Rattus norvegicus Phosphoribosylformylglycinamidine synthase (Pfas)

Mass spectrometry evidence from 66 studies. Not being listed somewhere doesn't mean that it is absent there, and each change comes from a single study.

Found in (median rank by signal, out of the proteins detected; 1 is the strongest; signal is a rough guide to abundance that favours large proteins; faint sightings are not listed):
* thymus  no. 150 of 3800 (1 study)
* INS-1 cells  no. 200 of 5000 (1 study)
* neurointermediate lobe of pituitary  no. 280 of 7400 (2 studies, 260 to 300)
* heart primordium  no. 430 of 7200 (1 study)
* primitive heart tube  no. 630 of 7100 (1 study)
* PC12 cells  no. 470 of 3700 (2 studies, 330 to 610)
* spermatocytes  no. 510 of 4300 (1 study)
* Sertoli cells  no. 530 of 4400 (1 study)
* spermatids  no. 520 of 4200 (1 study)
* INS-1E cells  no. 730 of 6300 (2 studies, 420 to 1000)
* astrocytes  no. 570 of 3700 (1 study)
* ovary  no. 470 of 2400 (1 study)
* RCS cells  no. 590 of 3400 (1 study)
* cochlea  no. 490 of 2000 (1 study)
* cultured neuronal cells  no. 870 of 6300 (1 study)
* medial amygdala  no. 800 of 4500 (1 study)
* cerebrospinal fluid  no. 410 of 990 (1 study)
* left atrium  no. 1100 of 5600 (1 study)
* nucleus accumbens  no. 1100 of 5900 (2 studies, 870 to 1400)
* right atrium  no. 1100 of 5700 (1 study)
* frontal cortex  no. 1100 of 5800 (2 studies, 690 to 1600)
* spinal cord  no. 1200 of 6700 (2 studies, 420 to 2100)
* testis  no. 1100 of 4400 (2 studies, 820 to 1300)
* cerebellum molecular layer  no. 1200 of 5100 (1 study)
* prostate  no. 1000 of 3900 (1 study)
* cortical neurons  no. 950 of 3300 (2 studies, 760 to 1100)
* lung  no. 1500 of 7600 (2 studies, 1200 to 1800)
* kidney  no. 1500 of 7300 (3 studies, 1000 to 1700)
* visual cortex  no. 760 of 1900 (1 study)
* hippocampus  no. 1100 of 4200 (10 studies, middle half 1000 to 1600)
* NR8383 cells  no. 1400 of 6000 (1 study)
* neocortex  no. 1100 of 3300 (1 study)
* medial prefrontal cortex  no. 1300 of 4500 (1 study)
* trigeminal ganglion  no. 1400 of 4800 (1 study)
* cerebral cortex  no. 1300 of 3900 (1 study)
* right ventricle  no. 1500 of 5300 (1 study)
* left ventricle  no. 1600 of 5400 (1 study)
* cardiac fibroblasts  no. 1100 of 2800 (1 study)
* cardiomyocyte-neuron co-culture  no. 1100 of 2500 (1 study)
* brain  no. 1400 of 3600 (4 studies, 1000 to 1400)
* submandibular gland  no. 1600 of 4700 (1 study)
* cerebellar white matter  no. 1700 of 4900 (1 study)
* cardiomyocytes  no. 1600 of 4200 (2 studies, 1400 to 1900)
* liver  no. 1500 of 3600 (6 studies, 1300 to 2300)
* blood  no. 950 of 1400 (1 study)
* heart  no. 1900 of 5500 (4 studies, 1200 to 2800)
* colon  no. 1200 of 1800 (1 study)
* bone marrow mesenchymal stromal cells  no. 2500 of 7300 (1 study)
* skeletal muscle  no. 1900 of 3400 (1 study)
* kidney tubules  no. 3700 of 5900 (1 study)
* glomerulus  no. 4000 of 6200 (1 study)

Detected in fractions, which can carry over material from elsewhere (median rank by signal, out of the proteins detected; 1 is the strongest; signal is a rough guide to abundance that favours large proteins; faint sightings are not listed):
* INS-1E cells, cytoplasm  no. 600 of 6800 (1 study)
* cultured neuronal cells, culture medium  no. 490 of 2900 (1 study)
* L6 myoblasts, membranes  no. 1000 of 6200 (1 study)
* frontal cortex, synaptosomes  no. 2000 of 6700 (1 study)

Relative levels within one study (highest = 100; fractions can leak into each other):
* testis 100, lung 60, kidney 42, skeletal muscle 31
* fractions of INS-1E cells: cytoplasm 100, whole 43, membranes 1, nucleus 1

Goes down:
* membrane-enriched fraction of rat L6 myoblast cell line differentiated into myotubes | 3 days of differentiation vs undifferentiated myoblasts | 1.4x (n=3)
* membrane-enriched fraction of rat L6 myoblast cell line differentiated into myotubes | 7-day myotubes vs undifferentiated myoblasts | 1.5x (n=3)

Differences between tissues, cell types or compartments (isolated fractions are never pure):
* Rattus norvegicus | brain vs liver | 1.5x higher (n=3)
* femoral bone tissue of rats | defect callus with scaffold vs contralateral bone, diabetic rats, 21 days | 1.4x lower (n=4)
* Rattus norvegicus INS-1E cells | cytoplasm vs total lysate | 1.8x higher (n=3)
* Rattus norvegicus INS-1E cells | membrane fraction vs total lysate | 41x lower (n=3)
* Rattus norvegicus INS-1E cells | nucleus vs total lysate | 37x lower (n=3)
* heart tissue of rats | left atrium vs left ventricle | 1.7x higher (n=3)
* heart tissue of rats | right atrium vs right ventricle | 1.5x higher (n=3)
* Rattus norvegicus | testis vs kidney | 2.5x higher (n=4)